# pyrG, CTP synthase in Streptococcus pneumoniae

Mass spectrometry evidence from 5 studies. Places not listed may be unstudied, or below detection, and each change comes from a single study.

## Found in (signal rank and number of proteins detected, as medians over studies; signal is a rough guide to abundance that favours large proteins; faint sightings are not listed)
cultured cells: rank 220 of 1100 (4 studies, 160 to 280)

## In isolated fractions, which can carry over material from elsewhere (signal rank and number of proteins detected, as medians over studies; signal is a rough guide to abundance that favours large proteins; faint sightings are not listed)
cultured cells, extracellular vesicles: rank 180 of 660 (1 study)

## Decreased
cultures of Streptococcus pneumoniae strain 4496; RPMI with glucose vs serum: 2-fold (n=6)
cultures of Streptococcus pneumoniae strain 4496; RPMI with galactose vs serum: 1.8-fold (n=6)